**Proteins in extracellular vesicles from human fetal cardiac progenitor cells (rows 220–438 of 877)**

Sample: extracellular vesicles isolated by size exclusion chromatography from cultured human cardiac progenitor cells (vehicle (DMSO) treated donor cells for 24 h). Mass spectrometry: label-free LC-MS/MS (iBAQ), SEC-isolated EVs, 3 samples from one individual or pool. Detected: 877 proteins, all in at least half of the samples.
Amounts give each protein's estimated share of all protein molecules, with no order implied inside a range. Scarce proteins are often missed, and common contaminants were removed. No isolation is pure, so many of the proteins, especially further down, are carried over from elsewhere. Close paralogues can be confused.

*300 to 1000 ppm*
ATP2B1 (Plasma membrane calcium-transporting ATPase 1) [P20020]: annotated in: cell membrane and basolateral cell membrane; CCT5 (T-complex protein 1 subunit epsilon) [P48643]: annotated in: cytoplasm and cytoskeleton; CCT6A (T-complex protein 1 subunit zeta) [P40227]: annotated in: cytoplasm; CD47 (Leukocyte surface antigen CD47) [Q08722]: annotated in: cell membrane; CDCP1 (CUB domain-containing protein 1) [Q9H5V8]: annotated in: cell membrane and secreted; CLTC (Clathrin heavy chain 1) [Q00610]: annotated in: cytoplasmic vesicle membrane and membrane; CNP (2',3'-cyclic-nucleotide 3'-phosphodiesterase) [P09543]: annotated in: membrane and melanosome; EHD1 (EH domain-containing protein 1) [Q9H4M9]: annotated in: recycling endosome membrane and early endosome membrane.
EIF3C/EIF3CL (Eukaryotic translation initiation factor 3 subunit C) [Q99613]: annotated in: cytoplasm; FST (Follistatin) [P19883]: annotated in: secreted and nucleus; GDI2 (Rab GDP dissociation inhibitor beta) [P50395]: annotated in: cytoplasm and membrane; GIPC1 (PDZ domain-containing protein GIPC1) [O14908]: annotated in: cytoplasm and membrane; ITGA4 (Integrin alpha-4) [P13612]: annotated in: membrane; LAMA5 (Laminin subunit alpha-5) [O15230]: annotated in: secreted and extracellular space; LTBP1 (Latent-transforming growth factor beta-binding protein 1) [Q14766]: annotated in: secreted and extracellular space; PXDN (Peroxidasin homolog) [Q92626]: annotated in: secreted and extracellular space.
RPL23A (Large ribosomal subunit protein uL23) [P62750]: annotated in: cytoplasm and nucleus; RPL31 (Large ribosomal subunit protein eL31) [P62899]: annotated in: cytoplasm; RPS13 (Small ribosomal subunit protein uS15) [P62277]: annotated in: cytoplasm and nucleus; SERPINF1 (Pigment epithelium-derived factor) [P36955]: annotated in: secreted and melanosome; SLC1A4 (Neutral amino acid transporter A) [P43007]: annotated in: membrane and melanosome; SPTAN1 (Spectrin alpha chain, non-erythrocytic 1) [Q13813]: annotated in: cytoplasm and cytoskeleton; SSBP1 (Single-stranded DNA-binding protein, mitochondrial) [Q04837]: annotated in: mitochondrion; TNC (Tenascin) [P24821]: annotated in: secreted and extracellular space.
TUBB (Tubulin beta chain) [P07437]: annotated in: cytoplasm and cytoskeleton; XRCC6 (X-ray repair cross-complementing protein 6) [P12956]: annotated in: nucleus and chromosome.

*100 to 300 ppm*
ABI3BP (Target of Nesh-SH3) [Q7Z7G0]: annotated in: secreted; ADAMTS12 (A disintegrin and metalloproteinase with thrombospondin motifs 12) [P58397]: annotated in: secreted and extracellular space; AGTRAP (Type-1 angiotensin II receptor-associated protein) [Q6RW13]: annotated in: endoplasmic reticulum and Golgi; ALCAM (CD166 antigen) [Q13740]: annotated in: cell membrane and cell projection; ANXA4 (Annexin A4) [P09525]: annotated in: zymogen granule membrane; ANXA7 (Annexin A7) [P20073]; ARF5 (ADP-ribosylation factor 5) [P84085]: annotated in: Golgi and cytoplasm; ARF6 (ADP-ribosylation factor 6) [P62330]: annotated in: cytoplasm and cytosol; ATP2B4 (Plasma membrane calcium-transporting ATPase 4) [P23634]: annotated in: cell membrane and cell projection.
BROX (BRO1 domain-containing protein BROX) [Q5VW32]: annotated in: nucleus; CACNA2D1 (Voltage-dependent calcium channel subunit alpha-2/delta-1) [P54289]: annotated in: membrane and cell membrane; CAPZB (F-actin-capping protein subunit beta) [P47756]: annotated in: cytoplasm and cytoskeleton; CAVIN1 (Caveolae-associated protein 1) [Q6NZI2]: annotated in: membrane and caveola; CCN1 (CCN family member 1) [O00622]: annotated in: secreted; CCT3 (T-complex protein 1 subunit gamma) [P49368]: annotated in: cytoplasm; CCT4 (T-complex protein 1 subunit delta) [P50991]: annotated in: cytoplasm and melanosome; CD151 (CD151 antigen) [P48509]: annotated in: cell membrane; CD2AP (CD2-associated protein) [Q9Y5K6]: annotated in: cytoplasm and cytoskeleton.
CDK1 (Cyclin-dependent kinase 1) [P06493]: annotated in: nucleus and cytoplasm; CEMIP2 (Cell surface hyaluronidase CEMIP2) [Q9UHN6]: annotated in: cell membrane; CHMP6 (Charged multivesicular body protein 6) [Q96FZ7]: annotated in: endomembrane system and endosome membrane; CLDND1 (Claudin domain-containing protein 1) [Q9NY35]: annotated in: cell junction and tight junction; CLIC4 (Chloride intracellular channel protein 4) [Q9Y696]: annotated in: cytoplasm and cytoskeleton; CLTB (Clathrin light chain B) [P09497]: annotated in: cytoplasmic vesicle membrane and membrane; COL5A2 (Collagen alpha-2(V) chain) [P05997]: annotated in: secreted and extracellular space; CPNE3 (Copine-3) [O75131]: annotated in: nucleus and cytoplasm; CSF1 (Macrophage colony-stimulating factor 1) [P09603]: annotated in: cell membrane and secreted.
CSRP1 (Cysteine and glycine-rich protein 1) [P21291]: annotated in: nucleus; CTNND1 (Catenin delta-1) [O60716]: annotated in: cell junction and adherens junction; CXADR (Coxsackievirus and adenovirus receptor) [P78310]: annotated in: cell membrane and basolateral cell membrane; DARS1 (Aspartate--tRNA ligase, cytoplasmic) [P14868]: annotated in: cytoplasm and cytosol; DIP2B (Disco-interacting protein 2 homolog B) [Q9P265]: annotated in: cell projection and dendrite; EEF1G (Elongation factor 1-gamma) [P26641]; EEF2 (Elongation factor 2) [P13639]: annotated in: cytoplasm and nucleus; EFNB1 (Ephrin-B1) [P98172]: annotated in: cell membrane and membrane raft; EGFR (Epidermal growth factor receptor) [P00533]: annotated in: cell membrane and endoplasmic reticulum.
EHD2 (EH domain-containing protein 2) [Q9NZN4]: annotated in: cell membrane and membrane; EIF5A/EIF5A2/EIF5AL1 (Eukaryotic translation initiation factor 5A-1) [P63241]: annotated in: cytoplasm and nucleus; ENG (Endoglin) [P17813]: annotated in: cell membrane; EPHB2 (Ephrin type-B receptor 2) [P29323]: annotated in: cell membrane and cell projection; FLNA (Filamin-A) [P21333]: annotated in: cytoplasm and cell cortex; FLT1 (Vascular endothelial growth factor receptor 1) [P17948]: annotated in: cell membrane and endosome; GNA11 (Guanine nucleotide-binding protein subunit alpha-11) [P29992]: annotated in: cell membrane and cytoplasm; GNB2/GNB4 (Guanine nucleotide-binding protein G(I)/G(S)/G(T) subunit beta-2) [P62879]: annotated in: cytoplasm and perinuclear region; GOLGA7 (Golgin subfamily A member 7) [Q7Z5G4]: annotated in: Golgi.
GSTO1 (Glutathione S-transferase omega-1) [P78417]: annotated in: cytoplasm and cytosol; GSTP1 (Glutathione S-transferase P) [P09211]: annotated in: cytoplasm and mitochondrion; HLA-B (HLA class I histocompatibility antigen, B alpha chain) [P01889]: annotated in: cell membrane and endoplasmic reticulum; HNRNPC/HNRNPCL4/HNRNPCL1/… (Heterogeneous nuclear ribonucleoproteins C1/C2) [P07910]: annotated in: nucleus; HNRNPU (Heterogeneous nuclear ribonucleoprotein U) [Q00839]: annotated in: nucleus and chromosome; HSPA5 (Endoplasmic reticulum chaperone BiP) [P11021]: annotated in: endoplasmic reticulum and melanosome; IFITM3/IFITM1/IFITM2 (Interferon-induced transmembrane protein 3) [Q01628]: annotated in: cell membrane and late endosome membrane; IGSF8 (Immunoglobulin superfamily member 8) [Q969P0]: annotated in: cell membrane; IMPDH2 (Inosine-5'-monophosphate dehydrogenase 2) [P12268]: annotated in: cytoplasm and nucleus.
ITGA11 (Integrin alpha-11) [Q9UKX5]: annotated in: membrane; JUP (Junction plakoglobin) [P14923]: annotated in: cell junction and adherens junction; LDHB (L-lactate dehydrogenase B chain) [P07195]: annotated in: cytoplasm and mitochondrion; LIN7C/LIN7A (Protein lin-7 homolog C) [Q9NUP9]: annotated in: cell membrane and basolateral cell membrane; LRP1 (Prolow-density lipoprotein receptor-related protein 1) [Q07954]: annotated in: cell membrane and membrane; LSR (Lipolysis-stimulated lipoprotein receptor) [Q86X29]: annotated in: cell membrane and cell junction; MAP2K1 (Dual specificity mitogen-activated protein kinase kinase 1) [Q02750]: annotated in: cytoplasm and cytoskeleton; MAP4K4 (Mitogen-activated protein kinase kinase kinase kinase 4) [O95819]: annotated in: cytoplasm; MME (Neprilysin) [P08473]: annotated in: cell membrane.
MVP (Major vault protein) [Q14764]: annotated in: cytoplasm and nucleus; NCL (Nucleolin) [P19338]: annotated in: nucleus and nucleolus; NCS1 (Neuronal calcium sensor 1) [P62166]: annotated in: Golgi and postsynaptic density; NECTIN2 (Nectin-2) [Q92692]: annotated in: cell membrane; P4HB (Protein disulfide-isomerase) [P07237]: annotated in: endoplasmic reticulum and melanosome; PA2G4 (Proliferation-associated protein 2G4) [Q9UQ80]: annotated in: cytoplasm and nucleus; PABPC1 (Polyadenylate-binding protein 1) [P11940]: annotated in: cytoplasm and stress granule; PACSIN3 (Protein kinase C and casein kinase substrate in neurons protein 3) [Q9UKS6]: annotated in: cytoplasm and cell membrane; PAICS (Bifunctional phosphoribosylaminoimidazole carboxylase/phosphoribosylaminoimidazole succinocarboxamide synthetase) [P22234].
PARP1 (Poly [ADP-ribose] polymerase 1) [P09874]: annotated in: chromosome and nucleus; PDCD6 (Programmed cell death protein 6) [O75340]: annotated in: endoplasmic reticulum and cytoplasmic vesicle; PDGFRB (Platelet-derived growth factor receptor beta) [P09619]: annotated in: cell membrane and cytoplasmic vesicle; PEF1 (Peflin) [Q9UBV8]: annotated in: cytoplasm and endoplasmic reticulum; PFKP (ATP-dependent 6-phosphofructokinase, platelet type) [Q01813]: annotated in: cytoplasm; PGAM1 (Phosphoglycerate mutase 1) [P18669]; PLXNB2 (Plexin-B2) [O15031]: annotated in: cell membrane; PRDX6 (Peroxiredoxin-6) [P30041]: annotated in: cytoplasm and lysosome; PSMA5 (Proteasome subunit alpha type-5) [P28066]: annotated in: cytoplasm and nucleus.
PSMD2 (26S proteasome non-ATPase regulatory subunit 2) [Q13200]; PTGES3 (Prostaglandin E synthase 3) [Q15185]: annotated in: cytoplasm; RAB2A (Ras-related protein Rab-2A) [P61019]: annotated in: endoplasmic reticulum and melanosome; RAB34 (Ras-related protein Rab-34) [Q9BZG1]: annotated in: cytoplasm and Golgi; RAB35 (Ras-related protein Rab-35) [Q15286]: annotated in: cell membrane and membrane; RAB8A (Ras-related protein Rab-8A) [P61006]: annotated in: cell membrane and Golgi; RACK1 (Small ribosomal subunit protein RACK1) [P63244]: annotated in: cell membrane and cytoplasm; RANBP1 (Ran-specific GTPase-activating protein) [P43487]; RHEB (GTP-binding protein Rheb) [Q15382]: annotated in: endomembrane system and lysosome.
RPL10 (Large ribosomal subunit protein uL16) [P27635]: annotated in: cytoplasm; RPL10A (Large ribosomal subunit protein uL1) [P62906]: annotated in: cytoplasm; RPL11 (Large ribosomal subunit protein uL5) [P62913]: annotated in: nucleus and nucleolus; RPL14 (Large ribosomal subunit protein eL14) [P50914]: annotated in: cytoplasm; RPL19 (Large ribosomal subunit protein eL19) [P84098]: annotated in: cytoplasm; RPL21 (Large ribosomal subunit protein eL21) [P46778]: annotated in: cytoplasm and cytosol; RPL22 (Large ribosomal subunit protein eL22) [P35268]: annotated in: cytoplasm; RPL26L1/RPL26 (Ribosomal protein uL24-like) [Q9UNX3]; RPL3 (Large ribosomal subunit protein uL3) [P39023]: annotated in: nucleus and nucleolus.
RPL32 (Large ribosomal subunit protein eL32) [P62910]: annotated in: cytoplasm; RPS19 (Small ribosomal subunit protein eS19) [P39019]: annotated in: cytoplasm and nucleus; RPS2 (Small ribosomal subunit protein uS5) [P15880]: annotated in: cytoplasm and nucleus; RPS24 (Small ribosomal subunit protein eS24) [P62847]: annotated in: cytoplasm and nucleus; RPS27L (Ribosomal protein eS27-like) [Q71UM5]; RPS3A (Small ribosomal subunit protein eS1) [P61247]: annotated in: cytoplasm and nucleus; RPSA (Small ribosomal subunit protein uS2) [P08865]: annotated in: cell membrane and cytoplasm; RRAS2 (Ras-related protein R-Ras2) [P62070]: annotated in: cell membrane and Golgi; SCARB2 (Lysosome membrane protein 2) [Q14108]: annotated in: lysosome.
SEC31A (Protein transport protein Sec31A) [O94979]: annotated in: cytoplasm and cytoplasmic vesicle; SH3GL1/SH3GL2 (Endophilin-A2) [Q99961]: annotated in: cytoplasm and early endosome membrane; SLC29A1 (Equilibrative nucleoside transporter 1) [Q99808]: annotated in: basolateral cell membrane and apical cell membrane; SLC38A1 (Sodium-coupled neutral amino acid symporter 1) [Q9H2H9]: annotated in: cell membrane; SLC38A5 (Sodium-coupled neutral amino acid transporter 5) [Q8WUX1]: annotated in: cell membrane; SLC6A15 (Sodium-dependent neutral amino acid transporter B(0)AT2) [Q9H2J7]: annotated in: membrane; SND1 (Staphylococcal nuclease domain-containing protein 1) [Q7KZF4]: annotated in: cytoplasm and nucleus; SNRPD2 (Small nuclear ribonucleoprotein Sm D2) [P62316]: annotated in: cytoplasm and cytosol; SPTBN1 (Spectrin beta chain, non-erythrocytic 1) [Q01082]: annotated in: cytoplasm and cytoskeleton.
SRC (Proto-oncogene tyrosine-protein kinase Src) [P12931]: annotated in: cell membrane and mitochondrion; SRI (Sorcin) [P30626]: annotated in: cytoplasm and sarcoplasmic reticulum membrane; SRPX (Sushi repeat-containing protein SRPX) [P78539]: annotated in: cell surface; ST13/ST13P4/ST13P5 (Hsc70-interacting protein) [P50502]: annotated in: cytoplasm; STXBP3 (Syntaxin-binding protein 3) [O00186]: annotated in: cytoplasm and cytosol; TAGLN (Transgelin) [Q01995]: annotated in: cytoplasm; TFRC (Transferrin receptor protein 1) [P02786]: annotated in: cell membrane and melanosome; TGM2 (Protein-glutamine gamma-glutamyltransferase 2) [P21980]: annotated in: cytoplasm and cytosol; THBS2 (Thrombospondin-2) [P35442].
TLN1 (Talin-1) [Q9Y490]: annotated in: cell projection and ruffle membrane; TPI1 (Triosephosphate isomerase) [P60174]: annotated in: cytoplasm; TPM4 (Tropomyosin alpha-4 chain) [P67936]: annotated in: cytoplasm and cytoskeleton; TPP2 (Tripeptidyl-peptidase 2) [P29144]: annotated in: cytoplasm and nucleus; UBE2V2/UBE2V1 (Ubiquitin-conjugating enzyme E2 variant 2) [Q15819]; UBTD1 (Ubiquitin domain-containing protein 1) [Q9HAC8]; VAT1 (Synaptic vesicle membrane protein VAT-1 homolog) [Q99536]: annotated in: cytoplasm and mitochondrion; VCL (Vinculin) [P18206]: annotated in: cell membrane and cell junction; VPS36 (Vacuolar protein-sorting-associated protein 36) [Q86VN1]: annotated in: cytoplasm and endosome.
VTA1 (Vacuolar protein sorting-associated protein VTA1 homolog) [Q9NP79]: annotated in: cytoplasm and endosome membrane; WBP2 (WW domain-binding protein 2) [Q969T9]: annotated in: cytoplasm and nucleus; WDR1 (WD repeat-containing protein 1) [O75083]: annotated in: cytoplasm and cytoskeleton; XRCC5 (X-ray repair cross-complementing protein 5) [P13010]: annotated in: nucleus and nucleolus; YWHAH (14-3-3 protein eta) [Q04917].

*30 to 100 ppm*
ACAN (Aggrecan core protein) [P16112]: annotated in: secreted and extracellular space; ACSL4 (Long-chain-fatty-acid--CoA ligase 4) [O60488]: annotated in: mitochondrion and peroxisome; ACTR2 (Actin-related protein 2) [P61160]: annotated in: cytoplasm and cytoskeleton; ANXA3 (Annexin A3) [P12429]; AP2S1 (AP-2 complex subunit sigma) [P53680]: annotated in: cell membrane and membrane; APRT (Adenine phosphoribosyltransferase) [P07741]: annotated in: cytoplasm; ARPC4 (Actin-related protein 2/3 complex subunit 4) [P59998]: annotated in: cytoplasm and cytoskeleton; BLVRA (Biliverdin reductase A) [P53004]: annotated in: cytoplasm and cytosol; CDH13 (Cadherin-13) [P55290]: annotated in: cell membrane and cytoplasm; CTNNB1 (Catenin beta-1) [P35222]: annotated in: cytoplasm and nucleus; DPP4 (Dipeptidyl peptidase 4) [P27487]: annotated in: secreted and cell membrane; EEA1 (Early endosome antigen 1) [Q15075]: annotated in: cytoplasm and early endosome membrane; EFTUD2 (116 kDa U5 small nuclear ribonucleoprotein component) [Q15029]: annotated in: nucleus; EHD3 (EH domain-containing protein 3) [Q9NZN3]: annotated in: recycling endosome membrane and cell membrane; FAS (Tumor necrosis factor receptor superfamily member 6) [P25445]: annotated in: cell membrane and membrane raft; FBLN1 (Fibulin-1) [P23142]: annotated in: secreted and extracellular space; FLOT1 (Flotillin-1) [O75955]: annotated in: cell membrane and endosome; FLOT2 (Flotillin-2) [Q14254]: annotated in: cell membrane and membrane; FUS (RNA-binding protein FUS) [P35637]: annotated in: nucleus; HEG1 (Protein HEG homolog 1) [Q9ULI3]: annotated in: cell membrane and cell junction; HGS (Hepatocyte growth factor-regulated tyrosine kinase substrate) [O14964]: annotated in: cytoplasm and early endosome membrane; HSP90B1 (Endoplasmin) [P14625]: annotated in: endoplasmic reticulum and sarcoplasmic reticulum lumen; HTRA3 (Serine protease HTRA3) [P83110]: annotated in: secreted; HYOU1 (Hypoxia up-regulated protein 1) [Q9Y4L1]: annotated in: endoplasmic reticulum; ILF3 (Interleukin enhancer-binding factor 3) [Q12906]: annotated in: nucleus and nucleolus; ITGB5 (Integrin beta-5) [P18084]: annotated in: cell membrane; ITM2B (Integral membrane protein 2B) [Q9Y287]: annotated in: Golgi and cell membrane; KIRREL1 (Kin of IRRE-like protein 1) [Q96J84]: annotated in: cell membrane.
LOXL2 (Lysyl oxidase homolog 2) [Q9Y4K0]: annotated in: secreted and extracellular space; M6PR (Cation-dependent mannose-6-phosphate receptor) [P20645]: annotated in: lysosome; MACROH2A1 (Core histone macro-H2A.1) [O75367]: annotated in: nucleus and chromosome; MYOF (Myoferlin) [Q9NZM1]: annotated in: cell membrane and nucleus; NAMPT (Nicotinamide phosphoribosyltransferase) [P43490]: annotated in: nucleus and cytoplasm; NAPA (Alpha-soluble NSF attachment protein) [P54920]: annotated in: cell membrane; OTUB1 (Ubiquitin thioesterase OTUB1) [Q96FW1]: annotated in: cytoplasm; PACSIN2 (Protein kinase C and casein kinase substrate in neurons protein 2) [Q9UNF0]: annotated in: cytoplasm and cytoskeleton; PHGDH (D-3-phosphoglycerate dehydrogenase) [O43175]; PPP2R1A (Serine/threonine-protein phosphatase 2A 65 kDa regulatory subunit A alpha isoform) [P30153]: annotated in: cytoplasm and nucleus; PRDX2 (Peroxiredoxin-2) [P32119]: annotated in: cytoplasm; PSMA7/PSMA8 (Proteasome subunit alpha type-7) [O14818]: annotated in: cytoplasm and nucleus; PTK7 (Inactive tyrosine-protein kinase 7) [Q13308]: annotated in: membrane and cell junction; RAB10 (Ras-related protein Rab-10) [P61026]: annotated in: cytoplasmic vesicle membrane and Golgi; RALB (Ras-related protein Ral-B) [P11234]: annotated in: cell membrane and midbody; RPL12 (Large ribosomal subunit protein uL11) [P30050]: annotated in: cytoplasm; RPL24 (Large ribosomal subunit protein eL24) [P83731]: annotated in: cytoplasm; RPLP0/RPLP0P6 (Large ribosomal subunit protein uL10) [P05388]: annotated in: nucleus and cytoplasm; RTN4 (Reticulon-4) [Q9NQC3]: annotated in: endoplasmic reticulum and cell membrane; SEPTIN7 (Septin-7) [Q16181]: annotated in: cytoplasm and chromosome; SKP1 (S-phase kinase-associated protein 1) [P63208]; SLC44A2 (Choline transporter-like protein 2) [Q8IWA5]: annotated in: cell membrane and mitochondrion; SRSF1 (Serine/arginine-rich splicing factor 1) [Q07955]: annotated in: cytoplasm and nucleus; TUBA4A (Tubulin alpha-4A chain) [P68366]: annotated in: cytoplasm and cytoskeleton; TUBB6 (Tubulin beta-6 chain) [Q9BUF5]: annotated in: cytoplasm and cytoskeleton.